Schizosaccharomyces pombe rlp7 (Large ribosomal subunit protein uL30A)

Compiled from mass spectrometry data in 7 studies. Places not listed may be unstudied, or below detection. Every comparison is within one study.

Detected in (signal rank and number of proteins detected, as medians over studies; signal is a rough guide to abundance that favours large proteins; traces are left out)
- cultured cells  no. 810 of 2400 (4 studies, 700 to 1400)

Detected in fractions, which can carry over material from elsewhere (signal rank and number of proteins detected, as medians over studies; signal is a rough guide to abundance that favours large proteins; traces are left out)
- cultured cells, culture medium  no. 820 of 2800 (1 study)

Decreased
- Schizosaccharomyces pombe whole-cell lysates; phosphate-free medium for 4 h vs before starvation: 1.8-fold
- Schizosaccharomyces pombe whole-cell lysates; phosphate-free medium for 8 h vs before starvation: 3.7-fold
- Schizosaccharomyces pombe whole-cell lysates; phosphate-free medium for 12 h vs before starvation: 3.1-fold
- Schizosaccharomyces pombe whole-cell lysates; phosphate-free medium for 24 h vs before starvation: 2.6-fold
- culture medium of Schizosaccharomyces pombe cells grown in defined synthetic medium for 12 h; phosphate starvation for 12 h vs phosphate-replete medium: 5.5-fold (n=3)

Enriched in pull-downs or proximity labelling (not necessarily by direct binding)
- anti-GFP pull-downs from fission yeast cells; Hap2-GFP pull-down vs untagged control: quantified only in Hap2-GFP bait (n=3)